## PA14_20530 (Uncharacterized protein) in Pseudomonas aeruginosa

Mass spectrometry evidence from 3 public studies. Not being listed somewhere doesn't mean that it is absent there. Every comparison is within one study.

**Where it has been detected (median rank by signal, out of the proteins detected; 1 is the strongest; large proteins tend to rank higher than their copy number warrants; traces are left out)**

- cultured cells	no. 1800 of 2700 (1 study)

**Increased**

- nutrient-replete growth vs 48 h nitrogen starvation — Pseudomonas aeruginosa UCBPP-PA14 cells in MOPS minimal medium — 3-fold (n=4)
- 6 h vs 1 h of growth — Pseudomonas aeruginosa PA14 liquid cultures — 2.7-fold (n=4)
- 10 h vs 1 h of growth — Pseudomonas aeruginosa PA14 liquid cultures — 1.6-fold (n=4)